## Retina of mice homozygous for a Ddx41 knock-in mutation compared with wild-type retina

DDX41 is a DEAD-box RNA helicase that takes part in pre-mRNA splicing and innate immune sensing. Biallelic variants in it cause early-onset severe retinal dystrophy in patients. Retinas from mice homozygous for a Ddx41 knock-in mutation, which show reduced visual function from the first month, were compared with wild-type retinas by label-free mass spectrometry.

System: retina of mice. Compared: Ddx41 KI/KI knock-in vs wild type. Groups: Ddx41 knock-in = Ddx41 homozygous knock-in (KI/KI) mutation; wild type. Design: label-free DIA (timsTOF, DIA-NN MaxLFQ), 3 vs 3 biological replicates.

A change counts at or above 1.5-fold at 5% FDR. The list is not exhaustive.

Of 7691 proteins tested, 39 were higher and 40 lower in “Ddx41 knock-in” than in “wild type”.

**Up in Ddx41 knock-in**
- Arhgap26 – Rho GTPase-activating protein 26 [4.7x, 3/3 agree]
- Anapc5 – Anaphase-promoting complex subunit 5 [2.9x, 3/3 agree]
- Fgf2 – Fibroblast growth factor 2 [2.5x, 3/3 agree]
- Cisd3 – CDGSH iron-sulfur domain-containing protein 3, mitochondrial [2.3x, 3/3 agree]
- Ptprs – Receptor-type tyrosine-protein phosphatase S [2.3x, 3/3 agree]
- Tut4 – Terminal uridylyltransferase 4 [2.1x, 3/3 agree]
- Tap2 – Antigen peptide transporter 2 [2.1x, 3/3 agree]
- Rpl35 – Large ribosomal subunit protein uL29 [2.1x, 3/3 agree]
- Noc3l – Nucleolar complex protein 3 homolog [2x, 3/3 agree]
- Eif2ak2 – Interferon-induced, double-stranded RNA-activated protein kinase [1.9x, 3/3 agree]
- H3-5/H3c1/H3c2/… – Histone H3.3C [1.9x, 3/3 agree]
- Lypla2 – Acyl-protein thioesterase 2 [1.9x, 3/3 agree]
- Smpd4 – Sphingomyelin phosphodiesterase 4 [1.8x, 3/3 agree]
- Trrap – Transformation/transcription domain-associated protein [1.8x, 3/3 agree]
- Sptlc1 – Serine palmitoyltransferase 1 [1.8x, 3/3 agree]
- Cox6a1 – Cytochrome c oxidase subunit 6A1, mitochondrial [1.8x, 3/3 agree]
- Zmpste24 – CAAX prenyl protease 1 homolog [1.8x, 3/3 agree]
- Heatr6 – HEAT repeat-containing protein 6 [1.7x, 3/3 agree]
- Xab2 – Pre-mRNA-splicing factor SYF1 [1.7x, 3/3 agree]
- Maea – E3 ubiquitin-protein transferase MAEA [1.7x, 3/3 agree]
- Lancl1 – Glutathione S-transferase LANCL1 [1.7x, 3/3 agree]
- Aqr – RNA helicase aquarius [1.6x, 3/3 agree]
- Dynll1 – Dynein light chain 1, cytoplasmic [1.6x, 3/3 agree]
- Eri3 – ERI1 exoribonuclease 3 [1.6x, 3/3 agree]
- Mrpl48 – Large ribosomal subunit protein mL48 [1.6x, 3/3 agree]
- Gstt1 – Glutathione S-transferase theta-1 [1.6x, 3/3 agree]
- Rabl2 – Rab-like protein 2A [1.6x, 3/3 agree]
- Pcgf5 – Polycomb group RING finger protein 5 [1.6x, 3/3 agree]
- Prmt3 – Protein arginine N-methyltransferase 3 [1.6x, 3/3 agree]
- Stat3 – Signal transducer and activator of transcription 3 [1.6x, 3/3 agree]
- Crnkl1 – Crooked neck-like protein 1 [1.5x, 3/3 agree]
- Cdc40 – Pre-mRNA-processing factor 17 [1.5x, 3/3 agree]
- Ppwd1 – Peptidylprolyl isomerase domain and WD repeat-containing protein 1 [1.5x, 3/3 agree]
- Gna11 – Guanine nucleotide-binding protein subunit alpha-11 [1.5x, 3/3 agree]
- Ugp2 – UTP--glucose-1-phosphate uridylyltransferase [1.5x, 3/3 agree]
- Cfl2 – Cofilin-2 [1.5x, 3/3 agree]
- Emg1 – Ribosomal RNA small subunit methyltransferase NEP1 [1.5x, 3/3 agree]
- Prps1 – Ribose-phosphate pyrophosphokinase 1 [1.5x, 3/3 agree]
- Jmjd6 – Bifunctional arginine demethylase and lysyl-hydroxylase JMJD6 [1.5x, 3/3 agree]

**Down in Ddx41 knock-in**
- Lcorl – Ligand-dependent nuclear receptor corepressor-like protein [2.6x, 3/3 agree]
- Tcp11 – T-complex protein 11 [2.3x, 3/3 agree]
- Tnip1 – TNFAIP3-interacting protein 1 [2.1x, 3/3 agree]
- Ddx41 – Probable ATP-dependent RNA helicase DDX41 [2.1x, 3/3 agree]
- Vcpip1 – Deubiquitinating protein VCPIP1 [2.1x, 3/3 agree]
- Ccdc134 – Coiled-coil domain-containing protein 134 [1.9x, 3/3 agree]
- Tpm2 – Tropomyosin beta chain [1.9x, 3/3 agree]
- Tmem108 – Transmembrane protein 108 [1.8x, 2/2 agree]
- Lsm1 – U6 snRNA-associated Sm-like protein LSm1 [1.8x, 3/3 agree]
- Manba – Beta-mannosidase [1.8x, 3/3 agree]
- Kif22 – Kinesin-like protein KIF22 [1.7x, 3/3 agree]
- Sec61g – Protein transport protein Sec61 subunit gamma [1.7x, 3/3 agree]
- Pcare – Photoreceptor cilium actin regulator [1.7x, 3/3 agree]
- Igsf9 – Protein turtle homolog A [1.7x, 3/3 agree]
- Enkd1 – Enkurin domain-containing protein 1 [1.7x, 3/3 agree]
- Retreg1 – Reticulophagy regulator 1 [1.7x, 3/3 agree]
- Nptxr – Neuronal pentraxin receptor [1.7x, 3/3 agree]
- Rsrp1 – Arginine/serine-rich protein 1 [1.7x, 3/3 agree]
- Prom1 – Prominin-1 [1.6x, 3/3 agree]
- Asrgl1 – Isoaspartyl peptidase/L-asparaginase [1.6x, 3/3 agree]
- Spry2 – Protein sprouty homolog 2 [1.6x, 3/3 agree]
- Rrp15 – RRP15-like protein [1.6x, 3/3 agree]
- Rfxap – Regulatory factor X-associated protein [1.6x, 3/3 agree]
- Kirrel1 – Kin of IRRE-like protein 1 [1.6x, 3/3 agree]
- Snapin – SNARE-associated protein Snapin [1.6x, 3/3 agree]
- Npat – Protein NPAT [1.6x, 3/3 agree]
- Gmfb – Glia maturation factor beta [1.6x, 3/3 agree]
- Fabp12 – Fatty acid-binding protein 12 [1.6x, 3/3 agree]
- Rp1l1 – Retinitis pigmentosa 1-like 1 protein [1.6x, 3/3 agree]
- Chmp5 – Charged multivesicular body protein 5 [1.5x, 3/3 agree]
- Crocc – Rootletin [1.5x, 3/3 agree]
- Prph2 – Peripherin-2 [1.5x, 3/3 agree]
- Cmc4 – Cx9C motif-containing protein 4 [1.5x, 3/3 agree]
- Spry3 – Protein sprouty homolog 3 [1.5x, 3/3 agree]
- Ctif – CBP80/20-dependent translation initiation factor [1.5x, 3/3 agree]
- Ppt2 – Lysosomal thioesterase PPT2 [1.5x, 3/3 agree]
- Spice1 – Spindle and centriole-associated protein 1 [1.5x, 3/3 agree]
- Tacc2 – Transforming acidic coiled-coil-containing protein 2 [1.5x, 3/3 agree]
- Stx12 – Syntaxin-12 [1.5x, 3/3 agree]
- Kctd5 – BTB/POZ domain-containing protein KCTD5 [1.5x, 3/3 agree]

Ddx41 itself is lower in the mutant retina, consistent with reduced protein from the mutant allele. Among the increases are the interferon-induced kinase Eif2ak2 (PKR) and the antigen-peptide transporter Tap2, as well as the splicing factor Xab2 and the splicing helicase Aqr.